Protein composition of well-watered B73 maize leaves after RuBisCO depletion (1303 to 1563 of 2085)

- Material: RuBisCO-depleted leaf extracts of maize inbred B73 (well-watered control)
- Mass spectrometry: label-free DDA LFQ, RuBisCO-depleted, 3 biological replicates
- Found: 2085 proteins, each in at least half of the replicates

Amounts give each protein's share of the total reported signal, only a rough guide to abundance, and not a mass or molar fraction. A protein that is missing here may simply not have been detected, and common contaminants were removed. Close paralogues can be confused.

LOC100283424 (Putative carboxylesterase 2): 43 ppm; ZEAMMB73_Zm00001d028704 (Thioredoxin-like protein AAED1 chloroplastic): 43 ppm; LOC100194217 (Glycine-rich RNA-binding, abscisic acid-inducible protein): 43 ppm; ZEAMMB73_Zm00001d051238 (Ferredoxin-thioredoxin reductase, variable chain): 43 ppm; PCNA (Proliferating cell nuclear antigen): 43 ppm; A0A1D6MWM9 (Heparanase-like protein 1): 43 ppm; A0A1D6PID0 (Chloroplast 30S ribosomal protein S10): 43 ppm; ZEAMMB73_Zm00001d045261 (Starch synthase, chloroplastic/amyloplastic): 43 ppm; A0A1D6GU11 (EH domain-containing protein 1): 43 ppm; B4F9L2 (Protein phosphatase): 43 ppm; C0P8S9 (RNA-binding (RRM/RBD/RNP motifs) family protein): 43 ppm; ZEAMMB73_Zm00001d050532 (Isoamylase 1 chloroplastic): 42 ppm; A0A1D6LDQ9 (GroES-like zinc-binding alcohol dehydrogenase family protein): 42 ppm; C0HGT5 (T-complex protein 1 subunit delta): 42 ppm; SPP1 (Sucrose-phosphatase 1): 42 ppm; ZDS1 (Zeta-carotene desaturase, chloroplastic/chromoplastic): 42 ppm; ZEAMMB73_Zm00001d037871 (RNA-binding protein BRN1): 42 ppm; ZEAMMB73_Zm00001d044916 (Acylaminoacyl-peptidase1): 42 ppm; ZEAMMB73_Zm00001d029495 (Uncharacterized protein): 42 ppm, detected in 2 of 3; K7V7L8 (Nuclear speckle RNA-binding protein A): 42 ppm; ZEAMMB73_Zm00001d028775 (Thioredoxin superfamily protein): 41 ppm; LOC103646199 (Oxygen-evolving enhancer protein 3): 41 ppm; LOC100283243 (O-methyltransferase family protein): 41 ppm; CPN60I (Chaperonin CPN60-1, mitochondrial): 41 ppm; LOC100284899 (Multiple organellar RNA editing factor 9 chloroplastic): 41 ppm; LOC103625850 (Allene oxide synthase chloroplastic): 41 ppm; LOC100273624 (Tropinone reductase-like protein): 41 ppm; LOC100285301 (Rieske domain containing protein): 41 ppm; ZEAMMB73_Zm00001d001831 (Pyruvate kinase): 41 ppm; ZEAMMB73_Zm00001d035598 (Beta-hexosaminidase): 41 ppm.
B4F871 (Protein DJ-1 homolog D): 41 ppm; ZEAMMB73_Zm00001d028950 (DUF3148 family protein): 41 ppm; GIF2 (GIF2): 41 ppm; LOC103649606 (Lecithin-cholesterol acyltransferase-like 1): 41 ppm; B4G087 (Adenine nucleotide alpha hydrolase-like superfamily protein): 40 ppm; B4FMT8 (Tryptophan--tRNA ligase chloroplastic/mitochondrial): 40 ppm; B4FY87 (Glutamate-oxaloacetate transaminase4): 40 ppm; BSD2 (Protein BUNDLE SHEATH DEFECTIVE 2, chloroplastic): 40 ppm; LOC100501386 (Alanine amino transferase8): 40 ppm; LOC100285190 (Phosphoserine phosphatase chloroplastic): 40 ppm; LOC100381586 (NAD(P)-binding Rossmann-fold superfamily protein): 40 ppm; ZEAMMB73_Zm00001d021050 (Ribulose-phosphate 3-epimerase): 40 ppm, detected in 2 of 3; ZEAMMB73_Zm00001d013039 (Photosystem I subunit d1): 40 ppm; K7TNM4 (Nuclear transport factor 2 (NTF2) family protein with RNA binding (RRM-RBD-RNP motifs) domain): 40 ppm; ZEAMMB73_Zm00001d049706 (KH domain-containing protein): 40 ppm; C0HHR4 (Actin-2): 40 ppm; B4FZF7 (UDP-N-acetylglucosamine diphosphorylase 2): 40 ppm; ZEAMMB73_Zm00001d046923 (D-3-phosphoglycerate dehydrogenase): 40 ppm; C0P8C6 (T-complex protein 1 subunit theta): 40 ppm; B6SNW4 (Glutamine amidotransferase subunit pdxT): 39 ppm; LES22 (Uroporphyrinogen decarboxylase, chloroplastic): 39 ppm; ZEAMMB73_Zm00001d013635 (O-Glycosyl hydrolase family 17 protein): 39 ppm; A0A1D6N139 (Villin-2): 39 ppm; B4FHE4 (60S ribosomal protein L17-2): 39 ppm; SGT1 (Protein SGT1 homolog): 39 ppm; ZEAMMB73_Zm00001d026669 (Cell division protein FtsZ homolog 2-2 chloroplastic): 39 ppm; ZEAMMB73_Zm00001d031494 (Putative L-ascorbate peroxidase 6): 39 ppm; C4IZH7 (Thioredoxin superfamily protein): 39 ppm; B6SKN3 (1,2-dihydroxy-3-keto-5-methylthiopentene dioxygenase): 39 ppm; A0A1D6M4F9 (Beta-hexosaminidase): 39 ppm.
ZEAMMB73_Zm00001d039391 (Uncharacterized protein): 39 ppm; PRO1 (Profilin-1): 38 ppm, detected in 2 of 3; ZEAMMB73_Zm00001d018274 (Isoleucine--tRNA ligase chloroplastic/mitochondrial): 38 ppm; ZEAMMB73_Zm00001d037858 (Protein kinase superfamily protein): 38 ppm; LOC100191631 (Beta-galactosidase): 38 ppm; ZEAMMB73_Zm00001d046136 (GDSL esterase/lipase): 38 ppm; LOC100281300 (Tic62 protein): 38 ppm; C0P9R5 (Outer envelope pore protein 24A chloroplastic): 38 ppm; ZEAMMB73_Zm00001d001939 (Cell division protein FtsZ homolog 1 chloroplastic): 38 ppm; LOC100281070 (Glycosyltransferase): 38 ppm; ZEAMMB73_Zm00001d018633 (Pyridoxal 5-phosphate synthase-like subunit PDX1.2): 38 ppm; A0A1D6PA27 (Beta-adaptin-like protein): 38 ppm; C0PGQ1 (Glycine--tRNA ligase mitochondrial 1): 38 ppm; A0A1D6F9M9 (Ubiquitin-conjugating enzyme E2 3): 38 ppm, detected in 2 of 3; B4FVQ9 (Protein-ribulosamine 3-kinase, chloroplastic): 38 ppm; LOC100280965 (CDGSH iron-sulfur domain-containing protein NEET): 38 ppm; ZEAMMB73_Zm00001d033110 (Inositol-1-monophosphatase): 37 ppm; ZEAMMB73_Zm00001d033830 (Adenylyl cyclase-associated protein): 37 ppm; ZEAMMB73_Zm00001d017833 (Ribose-phosphate pyrophosphokinase 4): 37 ppm; ZEAMMB73_Zm00001d007454 (Maf-like protein CV_0124): 37 ppm; LOC100281475 (Fasciclin-like arabinogalactan protein 7): 37 ppm; B4FTK9 (Alpha/beta-Hydrolases superfamily protein): 37 ppm; A0A1D6DTM6 (Anamorsin homolog): 37 ppm; ZEAMMB73_Zm00001d008394 (Thylakoid lumenal 17.9 kDa protein chloroplastic): 37 ppm; ZEAMMB73_Zm00001d020707 (Putative carboxylesterase 2): 37 ppm; A0A1D6JAN9 (Phosphoenolpyruvate carboxylase family protein): 37 ppm; Os03g0690000 (Costars family protein): 37 ppm, detected in 2 of 3; A0A1D6E3W6 (Acetylglutamate kinase): 36 ppm; LOC100284287 (O-methyltransferase ZRP4): 36 ppm; B4FGJ4 (Pyruvate dehydrogenase E1 component subunit alpha): 36 ppm.
A0A1D6PJ23 (Omega-amidase chloroplastic): 36 ppm; A0A1D6PJL0 (Aconitate hydratase): 36 ppm; ZEAMMB73_Zm00001d016311 (Metallopeptidase M24 family protein): 36 ppm; K7UXV6 (Protein decapping 5): 36 ppm; ZEAMMB73_Zm00001d042044 (Cell division protein FtsY homolog chloroplastic): 36 ppm; rps16 (Small ribosomal subunit protein bS16c): 36 ppm, detected in 2 of 3; A0A1D6F6B1 (Aminopeptidase P1): 36 ppm; LOC100282282 (Ran-binding protein 1 homolog a): 36 ppm; ZEAMMB73_Zm00001d026671 (Cox19-like CHCH family protein): 35 ppm; ZEAMMB73_Zm00001d020903 (Fasciclin-like arabinogalactan protein 7): 35 ppm; ZEAMMB73_Zm00001d049100 (Target of Myb protein 1): 35 ppm; A0A1D6H7L6 (Tyrosine aminotransferase): 35 ppm; B8A2L1 (Histidinol dehydrogenase, chloroplastic): 35 ppm; LOC100281689 (Putative carboxylesterase 15): 35 ppm; A0A1D6G792 (Calreticulin-3): 35 ppm; B4F867 (NAD(P)-binding Rossmann-fold superfamily protein): 35 ppm; ZEAMMB73_Zm00001d026368 (Thioredoxin-like 4): 35 ppm; ZEAMMB73_Zm00001d049043 (Multiple organellar RNA editing factor 1 mitochondrial): 35 ppm; LOC100191153 (Peroxidase): 35 ppm; B6T828 (Grx_C4-glutaredoxin subgroup I): 35 ppm; LOC100283190 (Nucleic acid-binding OB-fold-like protein): 35 ppm, detected in 2 of 3; ZEAMMB73_Zm00001d049965 (Ribonucleoprotein): 35 ppm; A0A1D6H414 (ADP-ribosylation factor GTPase-activating protein AGD12): 35 ppm; LOC100284387 (Endochitinase PR4): 35 ppm; ZEAMMB73_Zm00001d004136 (Glutathione S-transferase family protein): 35 ppm; PAA1_2 (Proteasome subunit alpha type): 34 ppm; B4FTA4 (Uricase): 34 ppm; A0A096T3A1 (Neutral/alkaline non-lysosomal ceramidase): 34 ppm; ZEAMMB73_Zm00001d042624 (Putative pectinesterase/pectinesterase inhibitor 51): 34 ppm; A0A1D6G366 (WD-40 repeat-containing protein MSI4): 34 ppm.
A0A1D6QRX4 (Ubiquitin receptor RAD23b): 34 ppm; RPL6_5 (50S ribosomal protein L6): 34 ppm; Lhcb5-1 (Chlorophyll a-b binding protein, chloroplastic): 34 ppm; LOC100383166 (Plastidal glycolate/glycerate translocator 1 chloroplastic): 34 ppm; B4FMA8 (RNA-binding (RRM/RBD/RNP motifs) family protein): 34 ppm; B4FN21 (Proteasome subunit beta): 34 ppm; ZEAMMB73_Zm00001d009084 (S-adenosyl-L-methionine-dependent methyltransferase superfamily protein): 34 ppm; ZEAMMB73_Zm00001d048841 (Patatin): 34 ppm; PYRD (Riboflavin biosynthesis protein PYRD, chloroplastic): 34 ppm; ZEAMMB73_Zm00001d019899 (Rhodanese-like domain-containing protein 9 chloroplastic): 34 ppm; atpI (ATP synthase subunit a, chloroplastic): 33 ppm, detected in 2 of 3; LOC100279992 (Heat shock protein 90-5 chloroplastic): 33 ppm; A0A1D6E5Z0 (Phenylalanine ammonia-lyase): 33 ppm; ZEAMMB73_Zm00001d013221 (SWIb domain-containing protein): 33 ppm; B4F9G8 (Pyruvate kinase): 33 ppm; B4FQC6 (Glucose-6-phosphate isomerase): 33 ppm; C0PD71 (Ras-related protein RABG3f): 33 ppm; ZEAMMB73_Zm00001d042768 (Hevamine-A): 33 ppm; B6SYU7 (Cox19-like CHCH family protein): 33 ppm; A0A1D6KMR8 (Low molecular weight protein-tyrosine-phosphatase slr0328): 33 ppm; ZEAMMB73_Zm00001d049240 (Alpha carbonic anhydrase 1 chloroplastic): 33 ppm; ZEAMMB73_Zm00001d030009 (Haloacid dehalogenase-like hydrolase domain-containing protein Sgpp): 33 ppm; A0A1D6HBS0 (Ras-related protein RABB1a): 33 ppm; LOC100382491 (Carbonic anhydrase): 33 ppm; CM2 (Chorismate mutase 2, cytosolic): 33 ppm; B4FS90 (Cysteine protease 1): 33 ppm; LOC100273400 (Uncharacterized protein): 32 ppm, detected in 2 of 3; A0A1D6MQM1 (DNA topoisomerase 2): 32 ppm; ZEAMMB73_Zm00001d045911 (Uncharacterized conserved protein (UCP030210)): 32 ppm; ZEAMMB73_Zm00001d016707 (Heme-binding-like protein chloroplastic): 32 ppm.
LOC100381841 (Haloacid dehalogenase-like hydrolase (HAD) superfamily protein): 32 ppm; A0A096RRR4 (60S ribosomal protein L3-1): 32 ppm; A0A1D6MBC9 (Phosphoribosylamine--glycine ligase chloroplastic): 32 ppm; A0A1D6KL30 (Sorbitol dehydrogenase): 32 ppm; B4FH55 (Histone H2A): 32 ppm; B6TB55 (4-diphosphocytidyl-2-C-methyl-D-erythritol kinase): 32 ppm; B4F822 (Proteasome subunit alpha type): 32 ppm; LOC100285075 (Ubiquitin-fold modifier 1): 32 ppm, detected in 2 of 3; LOC100383955 (Protein phosphatase 2C 57): 32 ppm; LOC100193299 (MD-2-related lipid recognition domain-containing protein / ML domain-containing protein): 32 ppm, detected in 2 of 3; A0A1D6MPN8 (Importin subunit alpha): 32 ppm; FER1 (Ferritin-1, chloroplastic): 32 ppm; B4FSN1 (Thiolase1): 32 ppm; A1 (Dihydroflavonol 4-reductase): 32 ppm; ZEAMMB73_Zm00001d035500 (Bifunctional bis(5-adenosyl)-triphosphatase/adenylylsulfatase FHIT): 32 ppm; DVR (Divinyl chlorophyllide a 8-vinyl-reductase, chloroplastic): 32 ppm; ubc7 (Ubiquitin carrier protein 7): 32 ppm; ZEAMMB73_Zm00001d018478 (Tubulin-specific chaperone A): 32 ppm; LOC103627890 (Carboxyl-terminal-processing peptidase 2 chloroplastic): 32 ppm, detected in 2 of 3; ZEAMMB73_Zm00001d040399 (Peroxidase): 32 ppm; LOC100284566 (Heterogeneous nuclear ribonucleoprotein A3-like protein 2): 31 ppm; LOC100286067 (Subtilisin-like protease SBT1.3): 31 ppm; LOC100192117 (Pathogenesis-related protein 10): 31 ppm; ZEAMMB73_Zm00001d042625 (Pectinesterase): 31 ppm; B4FTN5 (Metal-dependent protein hydrolase): 31 ppm; A0A1D6N905 (Beta-glucosidase 11): 31 ppm; C0HE85 (Eukaryotic translation initiation factor 2A): 31 ppm; ZEAMMB73_Zm00001d053223 (L-ascorbate peroxidase 3 peroxisomal): 31 ppm; ZEAMMB73_Zm00001d039010 (Fasciclin-like arabinogalactan protein 7): 31 ppm, detected in 2 of 3; NFR (NADH-cytochrome b5 reductase): 31 ppm.
LOC100282340 (Dirigent protein): 31 ppm; ZEAMMB73_Zm00001d041597 (Prefoldin subunit 3): 31 ppm; LOC100274307 (4-coumarate--CoA ligase-like 5): 31 ppm; LOC100281378 (Alpha/beta-Hydrolases superfamily protein): 31 ppm; LOC100280377 (LysM domain-containing GPI-anchored protein 2): 31 ppm; CYP74A2_1 (Allene oxide synthase 2): 31 ppm; ZEAMMB73_Zm00001d007288 (Acetolactate synthase small subunit 1 chloroplastic): 31 ppm; ZEAMMB73_Zm00001d025574 (Putative plastid-lipid-associated protein 2 chloroplastic): 31 ppm; LOC100285593 (Putative 6-phosphogluconolactonase 5 chloroplastic): 31 ppm; B8A2G7 (Alba DNA/RNA-binding protein): 31 ppm, detected in 2 of 3; LOC103634867 (Adenine nucleotide alpha hydrolase-like superfamily protein): 31 ppm; ZEAMMB73_Zm00001d039000 (HSP40/DnaJ peptide-binding protein): 31 ppm, detected in 2 of 3; ZEAMMB73_Zm00001d003457 (PLAT domain-containing protein 3): 30 ppm; ZEAMMB73_Zm00001d028909 (Enoyl-CoA hydratase 1, peroxisomal): 30 ppm; LOC100275791 (Multicopper oxidase LPR2): 30 ppm; ZEAMMB73_Zm00001d018238 (Thioredoxin-like 3-1 chloroplastic): 30 ppm; A0A1D6E8D9 (Eukaryotic translation initiation factor 4B2): 30 ppm; B4FJD7 (GLABRA2 expression modulator): 30 ppm; ZEAMMB73_Zm00001d038606 (DUF1995 domain-containing protein): 30 ppm; AR2 (Aldo-keto reductase family 4 member C9): 30 ppm; B4FTJ3 (50S ribosomal protein L24 chloroplastic): 30 ppm; A0A1D6JKT7 (Uncharacterized protein): 30 ppm; LOC100286245 (3-isopropylmalate dehydratase small subunit 2): 29 ppm; ZEAMMB73_Zm00001d002353 (Orf protein): 29 ppm; ZEAMMB73_Zm00001d011386 (Uroporphyrinogen decarboxylase): 29 ppm; C0PGW3 (Soluble epoxide hydrolase): 29 ppm; A0A1D6HBU4 (Glycerophosphodiester phosphodiesterase GDPDL3): 29 ppm; ZEAMMB73_Zm00001d033795 (Dihydroxyacetone kinase): 29 ppm; ZEAMMB73_Zm00001d053286 (Apoptosis inhibitory protein 5 (API5)): 29 ppm; ZEAMMB73_Zm00001d046629 (Protein TIC 21 chloroplastic): 29 ppm.
ZEAMMB73_Zm00001d017704 (Target of Myb protein 1): 29 ppm; ZEAMMB73_Zm00001d048696 (Pectin lyase-like superfamily protein): 29 ppm; ZEAMMB73_Zm00001d025542 (Gamma-glutamylcyclotransferase): 29 ppm; ZEAMMB73_Zm00001d039598 (MAR-binding filament-like protein 1): 29 ppm; ZEAMMB73_Zm00001d029457 (Nucleoredoxin1): 29 ppm; ZEAMMB73_Zm00001d012677 (Glycerophosphodiester phosphodiesterase GDPD5): 29 ppm; ZEAMMB73_Zm00001d029376 (DUF4057 domain-containing protein): 29 ppm; ZEAMMB73_Zm00001d028915 (Chloroplast protein HCF243): 29 ppm; B6UIE1 (Bifunctional dTDP-4-dehydrorhamnose 35-epimerase/dTDP-4-dehydrorhamnose reductase): 29 ppm; LOC100191987 (Histidinol-phosphate aminotransferase 2 chloroplastic): 29 ppm; CM1 (Chorismate mutase 1, chloroplastic): 28 ppm; B4F9R4 (60S ribosomal protein L2): 28 ppm; LOC100285826 (Protein YLS3): 28 ppm; LOC100273219 (Protein BOBBER 1): 28 ppm; PLD1 (Phospholipase D alpha 1): 28 ppm; A0A1D6PYC0 (Nascent polypeptide-associated complex subunit alpha-like protein 3): 28 ppm; ZEAMMB73_Zm00001d024519 (Rubredoxin family protein): 28 ppm; ZEAMMB73_Zm00001d016665 (Mitochondrial import inner membrane translocase subunit Tim17/Tim22/Tim23 family protein): 28 ppm; TUBB3/TUBB4 (Tubulin beta-3 chain): 28 ppm; A0A1D6DUN4 (SWIB complex BAF60b domain-containing protein): 28 ppm; A0A1D6KUI9 (Cell division control protein 48 homolog D): 28 ppm; LOC103632349 (Long chain acyl-CoA synthetase 5): 28 ppm, detected in 2 of 3; A0A1D6JQB9 (Os03g0176600-like protein): 28 ppm; B4G066 (Methylmalonate-semialdehyde dehydrogenase [acylating] mitochondrial): 28 ppm; B6TBT3 (Peptidyl-prolyl cis-trans isomerase): 28 ppm; ZEAMMB73_Zm00001d045450 (3-phosphoshikimate 1-carboxyvinyltransferase): 28 ppm; B4FIU6 (Hydroxyacylglutathione hydrolase 2 mitochondrial): 28 ppm; ZEAMMB73_Zm00001d047373 (Ubiquitin domain-containing protein DSK2b): 27 ppm, detected in 2 of 3; LOC100283093 (GroES-like zinc-binding alcohol dehydrogenase family protein): 27 ppm; clpP (ATP-dependent Clp protease proteolytic subunit): 27 ppm.
A0A1D6I2X6 (Voltage-dependent anion channel protein1b): 27 ppm; LOC100282715 (Esterase): 27 ppm; ZEAMMB73_Zm00001d032442 (Cytochrome b5 isoform E): 27 ppm; LOC100273432 (Aspartyl protease AED1): 27 ppm; B4FFZ7 (60S ribosomal protein L32-1): 27 ppm, detected in 2 of 3; PIP2-4/PIP2-3 (Aquaporin PIP2-4): 27 ppm; ZEAMMB73_Zm00001d002261 (Peroxisomal (S)-2-hydroxy-acid oxidase GLO1): 27 ppm; ycf3 (Photosystem I assembly protein Ycf3): 27 ppm; K7UEH3 (RNA-binding KH domain-containing protein): 27 ppm; LOC100501056 (Uncharacterized protein): 27 ppm; LOC100502442 (Calmodulin-7): 27 ppm; C0PHM0 (Carboxypeptidase): 27 ppm; B6UA50 (Nuclear transcription factor Y subunit C-2): 27 ppm; A0A1D6ES19 (Heat shock protein 90-2): 27 ppm; A0A1D6MMW2 (Pectin acetylesterase): 27 ppm; A0A1D6I5N9 (Protein disulfide isomerase8): 27 ppm; ZEAMMB73_Zm00001d044224 (Cysteine sulfinate desulfinase/cysteine desulfurase and related enzymes): 27 ppm; LOC103640860 (Laccase): 27 ppm; ZEAMMB73_Zm00001d029455 (Ubiquinone biosynthesis protein COQ9 mitochondrial): 27 ppm; LOC100283982 (Peptide methionine sulfoxide reductase): 27 ppm; B4FN76 (SNF7 family protein): 27 ppm, detected in 2 of 3.